## Proteins co-purifying with V5-tagged CT45 in human OVCAR5 ovarian cancer cells [1-187 of 374]

OVCAR5 ovarian cancer cells expressing V5-tagged CT45 were compared with cells expressing the V5 tag alone after pull-down with anti-V5 antibody. CT45 is a cancer/testis antigen whose expression in high-grade serous ovarian cancer was associated with longer disease-free survival. Protein phosphatase 4 (PP4) is a phosphatase complex that dephosphorylates DNA damage response proteins.

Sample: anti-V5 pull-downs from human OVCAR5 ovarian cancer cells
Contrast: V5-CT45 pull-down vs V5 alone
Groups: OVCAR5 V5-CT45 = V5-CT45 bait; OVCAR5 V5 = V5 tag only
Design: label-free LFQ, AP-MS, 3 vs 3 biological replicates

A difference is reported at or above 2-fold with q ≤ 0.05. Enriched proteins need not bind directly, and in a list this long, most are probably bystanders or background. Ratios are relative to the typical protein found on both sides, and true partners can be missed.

Of 1168 proteins tested, 374 were enriched.

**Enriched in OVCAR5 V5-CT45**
gene,accession,protein,factor,same_direction_in,q
PPP4R3A,Q6IN85,Serine/threonine-protein phosphatase 4 regulatory subunit 3A,6000×,3/3,7e-09
PPP4C,P60510,Serine/threonine-protein phosphatase 4 catalytic subunit,770×,3/3,6e-08
PPM1G,O15355,Protein phosphatase 1G,600×,3/3,4e-08
CT45A5,Q6NSH3,Cancer/testis antigen family 45 member A5,540×,3/3,1e-07
KANK1,Q14678,KN motif and ankyrin repeat domain-containing protein 1,480×,3/3,4e-06
ATP2A2,P16615,Sarcoplasmic/endoplasmic reticulum calcium ATPase 2,380×,3/3,2e-06
PPP4R2,Q9NY27,Serine/threonine-protein phosphatase 4 regulatory subunit 2,150×,3/3,3e-05
DDB1,Q16531,DNA damage-binding protein 1,98×,3/3,2e-05
GPATCH8,Q9UKJ3,G patch domain-containing protein 8,74×,3/3,4e-06
HCFC1,A6NEM2,Host cell factor 1,70×,3/3,2e-06
CSNK2A1/CSNK2A3,P68400,Casein kinase II subunit alpha,69×,3/3,1e-05
GYS1,P13807,"Glycogen [starch] synthase, muscle",52×,3/3,2e-06
NKTR,P30414,NK-tumor recognition protein,52×,3/3,2e-06
DKC1,O60832,H/ACA ribonucleoprotein complex subunit DKC1,42×,3/3,2e-06
HUWE1,Q7Z6Z7,E3 ubiquitin-protein ligase HUWE1,39×,3/3,0.0001
PRMT5,O14744,Protein arginine N-methyltransferase 5,39×,3/3,6e-06
UBTF,P17480,Nucleolar transcription factor 1,35×,3/3,9e-05
USP9X,Q93008,Ubiquitin carboxyl-terminal hydrolase 9X,28×,3/3,7e-06
NOB1,Q9ULX3,RNA-binding protein NOB1,28×,3/3,3e-05
RANBP2,P49792,E3 SUMO-protein ligase RanBP2,22×,3/3,4e-06
NUP160,Q12769,Nuclear pore complex protein Nup160,22×,3/3,4e-05
SIN3A,Q96ST3,Paired amphipathic helix protein Sin3a,21×,3/3,4e-05
APC,P25054,Adenomatous polyposis coli protein,20×,3/3,0.0001
RANGAP1,P46060,Ran GTPase-activating protein 1,19×,3/3,3e-05
SUPT5H,O00267,Transcription elongation factor SPT5,19×,3/3,5e-05
RANBP10,Q6VN20,Ran-binding protein 10,18×,3/3,1e-05
AHCYL1/AHCYL2,O43865,S-adenosylhomocysteine hydrolase-like protein 1,17×,3/3,1e-05
AP3D1,O14617,AP-3 complex subunit delta-1,17×,3/3,1e-05
HERC2,O95714,E3 ubiquitin-protein ligase HERC2,16×,3/3,0.0002
UBR4,Q5T4S7,E3 ubiquitin-protein ligase UBR4,15×,3/3,3e-05
EDC4,Q6P2E9,Enhancer of mRNA-decapping protein 4,15×,3/3,3e-05
MOGS,Q13724,Mannosyl-oligosaccharide glucosidase,14×,3/3,3e-05
PTCD3,Q96EY7,Small ribosomal subunit protein mS39,13×,3/3,0.0004
DDX24,Q9GZR7,ATP-dependent RNA helicase DDX24,13×,3/3,0.0002
DDX20,Q9UHI6,Probable ATP-dependent RNA helicase DDX20,13×,3/3,3e-05
ITPRID2,P28290,Protein ITPRID2,13×,3/3,0.0002
BOP1,Q14137,Ribosome biogenesis protein BOP1,13×,3/3,3e-06
KPNB1,Q14974,Importin subunit beta-1,12×,3/3,3e-07
WDR82,Q6UXN9,WD repeat-containing protein 82,12×,3/3,0.0002
PSMD2,Q13200,26S proteasome non-ATPase regulatory subunit 2,12×,3/3,2e-05
HADHA,P40939,"Trifunctional enzyme subunit alpha, mitochondrial",11×,3/3,0.0003
PPP2R2A,P63151,Serine/threonine-protein phosphatase 2A 55 kDa regulatory subunit B alpha isoform,11×,3/3,0.0003
RBBP7,Q16576,Histone-binding protein RBBP7,9.8×,3/3,0.002
CTNNB1,P35222,Catenin beta-1,8.9×,3/3,8e-05
CTNNA1,P35221,Catenin alpha-1,8.7×,3/3,0.0004
VCP,P55072,Transitional endoplasmic reticulum ATPase,8.6×,3/3,0.0009
LRPPRC,P42704,"Leucine-rich PPR motif-containing protein, mitochondrial",8.5×,3/3,5e-05
SMARCA5,O60264,SWI/SNF-related matrix-associated actin-dependent regulator of chromatin subfamily A member 5,8.4×,3/3,0.0002
PPP2R1A,P30153,Serine/threonine-protein phosphatase 2A 65 kDa regulatory subunit A alpha isoform,8.2×,3/3,4e-06
CAMK2D,Q13557,Calcium/calmodulin-dependent protein kinase type II subunit delta,8.2×,3/3,7e-05
RNPS1,Q15287,RNA-binding protein with serine-rich domain 1,7.5×,3/3,3e-05
USP7,Q93009,Ubiquitin carboxyl-terminal hydrolase 7,7.5×,3/3,9e-05
PSMC2,P35998,26S proteasome regulatory subunit 7,7×,3/3,3e-05
PRKDC,P78527,DNA-dependent protein kinase catalytic subunit,6.9×,3/3,4e-06
EPHA2,P29317,Ephrin type-A receptor 2,6.7×,3/3,0.0003
PSMC1,P62191,26S proteasome regulatory subunit 4,6.6×,3/3,0.0001
RPN2,P04844,Dolichyl-diphosphooligosaccharide--protein glycosyltransferase subunit 2,6.5×,3/3,0.0002
NAP1L1,P55209,Nucleosome assembly protein 1-like 1,6.4×,3/3,0.0002
PES1,O00541,Pescadillo homolog,6.3×,3/3,0.003
CHD4,Q14839,Chromodomain-helicase-DNA-binding protein 4,6.2×,3/3,0.0001
DYNLL1,P63167,"Dynein light chain 1, cytoplasmic",6.1×,3/3,7e-06
GEMIN4,P57678,Gem-associated protein 4,6.1×,3/3,0.005
PSMC4,P43686,26S proteasome regulatory subunit 6B,5.8×,3/3,1e-05
RNH1,P13489,Ribonuclease inhibitor,5.6×,3/3,1e-05
MRPS22,P82650,Small ribosomal subunit protein mS22,5.5×,3/3,0.0002
S100A4,P26447,Protein S100-A4,5.4×,3/3,0.0002
USP42,Q9H9J4,Ubiquitin carboxyl-terminal hydrolase 42,5.4×,3/3,6e-05
MRPS23,Q9Y3D9,Small ribosomal subunit protein mS23,5.4×,3/3,7e-05
CKAP4,Q07065,Cytoskeleton-associated protein 4,5.2×,3/3,4e-05
ERBIN,Q96RT1,Erbin,5.2×,3/3,0.0008
NASP,P49321,Nuclear autoantigenic sperm protein,4.9×,3/3,0.0007
KPNA3,O00505,Importin subunit alpha-4,4.8×,3/3,6e-05
L1RE1,Q9UN81,LINE-1 retrotransposable element ORF1 protein,4.6×,3/3,0.0003
VDAC2,P45880,Non-selective voltage-gated ion channel VDAC2,4.6×,3/3,1e-05
GNAI2,P04899,Guanine nucleotide-binding protein G(i) subunit alpha-2,4.5×,3/3,4e-05
ZC3H18,Q86VM9,Zinc finger CCCH domain-containing protein 18,4.4×,3/3,0.003
MAGT1,Q9H0U3,Dolichyl-diphosphooligosaccharide--protein glycosyltransferase subunit MAGT1,4.4×,3/3,4e-05
HSPH1,Q92598,Heat shock protein 105 kDa,4.4×,3/3,8e-06
TMOD3,Q9NYL9,Tropomodulin-3,4.2×,3/3,5e-05
MRPS25,P82663,Small ribosomal subunit protein mS25,4.2×,3/3,0.0002
DDOST,P39656,Dolichyl-diphosphooligosaccharide--protein glycosyltransferase 48 kDa subunit,4.1×,3/3,0.0003
NAT10,Q9H0A0,RNA cytidine acetyltransferase,4.1×,3/3,9e-05
HADHB,P55084,"Trifunctional enzyme subunit beta, mitochondrial",4×,3/3,5e-05
NAP1L4,Q99733,Nucleosome assembly protein 1-like 4,4×,3/3,8e-05
TAF4,O00268,Transcription initiation factor TFIID subunit 4,4×,3/3,0.0004
SPTLC1,O15269,Serine palmitoyltransferase 1,3.9×,3/3,0.001
RPN1,P04843,Dolichyl-diphosphooligosaccharide--protein glycosyltransferase subunit 1,3.9×,3/3,1e-05
IPO9,Q96P70,Importin-9,3.8×,3/3,0.002
VDAC1,P21796,Non-selective voltage-gated ion channel VDAC1,3.8×,3/3,0.001
CCDC47,Q96A33,PAT complex subunit CCDC47,3.7×,3/3,0.0005
GCN1,Q92616,Stalled ribosome sensor GCN1,3.6×,3/3,0.007
PSMC3,P17980,26S proteasome regulatory subunit 6A,3.5×,3/3,0.0001
GNB1,P62873,Guanine nucleotide-binding protein G(I)/G(S)/G(T) subunit beta-1,3.5×,3/3,3e-05

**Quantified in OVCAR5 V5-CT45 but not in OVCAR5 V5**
gene,accession,description,replicates_detected
PPP4R3B,Q5MIZ7,Serine/threonine-protein phosphatase 4 regulatory subunit 3B,3/3
CENPF,P49454,Centromere protein F,3/3
SETD1A,O15047,Histone-lysine N-methyltransferase SETD1A,3/3
CLNS1A,P54105,Methylosome subunit pICln,3/3
NRDC,O43847,Nardilysin,3/3
DCAF8/PEX19,Q5TAQ9,DDB1- and CUL4-associated factor 8,3/3
ANKRD17,O75179,Ankyrin repeat domain-containing protein 17,3/3
SIRT1,Q96EB6,NAD-dependent protein deacetylase sirtuin-1,3/3
RIOK1,Q9BRS2,Serine/threonine-protein kinase RIO1,3/3
CHD8,Q9HCK8,Chromodomain-helicase-DNA-binding protein 8,3/3
PJA2,O43164,E3 ubiquitin-protein ligase Praja-2,3/3
COPS2,P61201,COP9 signalosome complex subunit 2,3/3
PRKAR1A,P10644,cAMP-dependent protein kinase type I-alpha regulatory subunit,3/3
CXXC1,Q9P0U4,CXXC-type zinc finger protein 1,3/3
BOD1L1,Q8NFC6,Biorientation of chromosomes in cell division protein 1-like 1,3/3
AP3B1,O00203,AP-3 complex subunit beta-1,3/3
EIF2AK3,Q9NZJ5,Eukaryotic translation initiation factor 2-alpha kinase 3,3/3
PPP6R3,Q5H9R7,Serine/threonine-protein phosphatase 6 regulatory subunit 3,3/3
MTCL2,O94964,Microtubule cross-linking factor 2,3/3
IPO4,Q8TEX9,Importin-4,3/3
PPP6C,O00743,Serine/threonine-protein phosphatase 6 catalytic subunit,3/3
CSNK2A2,P19784,Casein kinase II subunit alpha',3/3
AKAP11,Q9UKA4,A-kinase anchor protein 11,3/3
IPO5,O00410,Importin-5,3/3
SPAG9,O60271,C-Jun-amino-terminal kinase-interacting protein 4,3/3
ARHGAP29,Q52LW3,Rho GTPase-activating protein 29,3/3
CHD9,Q3L8U1,Chromodomain-helicase-DNA-binding protein 9,3/3
COPS4,Q9BT78,COP9 signalosome complex subunit 4,3/3
IFT74,Q96LB3,Intraflagellar transport protein 74 homolog,3/3
EIF2B5,Q13144,Translation initiation factor eIF2B subunit epsilon,3/3
IPO7,O95373,Importin-7,3/3
KANK2,Q63ZY3,KN motif and ankyrin repeat domain-containing protein 2,3/3
CSNK2B,P67870,Casein kinase II subunit beta,3/3
FARP2,O94887,"FERM, ARHGEF and pleckstrin domain-containing protein 2",3/3
ASH2L,Q9UBL3,Set1/Ash2 histone methyltransferase complex subunit ASH2,3/3
GPS1,Q13098,COP9 signalosome complex subunit 1,3/3
PPP6R1,Q9UPN7,Serine/threonine-protein phosphatase 6 regulatory subunit 1,3/3
SMAP,O00193,Small acidic protein,3/3
EIF2B3,Q9NR50,Translation initiation factor eIF2B subunit gamma,3/3
IFT81,Q8WYA0,Intraflagellar transport protein 81 homolog,3/3
PPFIBP1,Q86W92,Liprin-beta-1,3/3
SLC39A7,Q92504,Zinc transporter SLC39A7,3/3
COIL,P38432,Coilin,3/3
FRYL,O94915,Protein furry homolog-like,3/3
MACF1,Q9UPN3,"Microtubule-actin cross-linking factor 1, isoforms 1/2/3/4/5",3/3
DCAF1,Q9Y4B6,DDB1- and CUL4-associated factor 1,3/3
NPM3,O75607,Nucleoplasmin-3,3/3
CCDC6,Q16204,Coiled-coil domain-containing protein 6,3/3
PER2,O15055,Period circadian protein homolog 2,3/3
EIF2B4,Q9UI10,Translation initiation factor eIF2B subunit delta,3/3
WDR26,Q9H7D7,WD repeat-containing protein 26,3/3
NUP98,P52948,Nuclear pore complex protein Nup98-Nup96,3/3
CENPB,P07199,Major centromere autoantigen B,3/3
NUP85,Q9BW27,Nuclear pore complex protein Nup85,3/3
NUP107,P57740,Nuclear pore complex protein Nup107,3/3
DPY30,Q9C005,Protein dpy-30 homolog,3/3
TP53BP1,Q12888,TP53-binding protein 1,3/3
HIPK3,Q9H422,Homeodomain-interacting protein kinase 3,3/3
KBTBD6,Q86V97,Kelch repeat and BTB domain-containing protein 6,3/3
ANKRD28,O15084,Serine/threonine-protein phosphatase 6 regulatory ankyrin repeat subunit A,3/3
COPS6,Q7L5N1,COP9 signalosome complex subunit 6,3/3
NAF1,Q96HR8,H/ACA ribonucleoprotein complex non-core subunit NAF1,3/3
IFT56,A0AVF1,Intraflagellar transport protein 56,3/3
DICER1,Q9UPY3,Endoribonuclease Dicer,3/3
UBXN7,O94888,UBX domain-containing protein 7,3/3
PEAK1,Q9H792,Inactive tyrosine-protein kinase PEAK1,3/3
RBBP4,Q09028,Histone-binding protein RBBP4,3/3
SMN1,Q16637,Survival motor neuron protein,3/3
TNPO1,Q92973,Transportin-1,3/3
MSH6,P52701,DNA mismatch repair protein Msh6,3/3
USP5,P45974,Ubiquitin carboxyl-terminal hydrolase 5,3/3
DCAF5,Q96JK2,DDB1- and CUL4-associated factor 5,3/3
COPS7B,Q9H9Q2,COP9 signalosome complex subunit 7b,3/3
GID8,Q9NWU2,Glucose-induced degradation protein 8 homolog,3/3
UTP25,Q68CQ4,U3 small nucleolar RNA-associated protein 25 homolog,3/3
MAEA,Q7L5Y9,E3 ubiquitin-protein transferase MAEA,3/3
BCR,P11274,Breakpoint cluster region protein,3/3
SUPT4H1,P63272,Transcription elongation factor SPT4,3/3
ARMC8,Q8IUR7,Armadillo repeat-containing protein 8,3/3
LTV1,Q96GA3,Protein LTV1 homolog,3/3
COPS8,Q99627,COP9 signalosome complex subunit 8,3/3
ACIN1,Q9UKV3,Apoptotic chromatin condensation inducer in the nucleus,3/3
NUP133,Q8WUM0,Nuclear pore complex protein Nup133,3/3
AFF4,Q9UHB7,AF4/FMR2 family member 4,3/3
CUL4A,Q13619,Cullin-4A,3/3
COPS3,Q9UNS2,COP9 signalosome complex subunit 3,3/3
COPS7A,Q9UBW8,COP9 signalosome complex subunit 7a,3/3
IFT52,Q9Y366,Intraflagellar transport protein 52 homolog,3/3
USP34,Q70CQ2,Ubiquitin carboxyl-terminal hydrolase 34,3/3
ARK2N,Q96B23,Protein ARK2N,3/3
PRKACA,P17612,cAMP-dependent protein kinase catalytic subunit alpha,3/3
CAND1,Q86VP6,Cullin-associated NEDD8-dissociated protein 1,3/3
TSR1,Q2NL82,Pre-rRNA-processing protein TSR1 homolog,3/3
STT3B,Q8TCJ2,Dolichyl-diphosphooligosaccharide--protein glycosyltransferase subunit STT3B,3/3

The PP4 catalytic subunit PPP4C and regulatory subunits PPP4R3A, PPP4R2 and PPP4R3B head the list with PPM1G, matching the partners seen with CT45 in other ovarian cancer cells. CT45 pull-downs recovered many more proteins overall than the controls, so weaker enrichments, such as those of mitochondrial proteins like LRPPRC and HADHB, may partly reflect background.